== Toxoplasma gondii TGGT1_216650, S15 sporozoite-expressed protein ==

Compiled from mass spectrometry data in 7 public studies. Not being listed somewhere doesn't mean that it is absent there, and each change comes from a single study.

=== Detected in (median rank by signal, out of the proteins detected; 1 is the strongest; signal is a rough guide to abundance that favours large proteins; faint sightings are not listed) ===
- tachyzoites [no. 370 of 4400 (3 studies, 280 to 380)]
- cultured cells [no. 320 of 2600 (1 study)]

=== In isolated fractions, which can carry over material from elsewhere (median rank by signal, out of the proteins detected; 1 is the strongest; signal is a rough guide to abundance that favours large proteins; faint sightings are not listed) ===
- tachyzoites, exosomes [no. 49 of 320 (1 study)]
- tachyzoites, secreted proteins [no. 150 of 610 (1 study)]

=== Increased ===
- Toxoplasma gondii infection vs uninfected — cultured human cells — quantified only in infected (n=6)

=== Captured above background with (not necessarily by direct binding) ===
- SDHB-HA pull-down vs QCR2-HA pull-down — anti-HA immunoprecipitations from Toxoplasma gondii tachyzoites — 2.3-fold (n=4)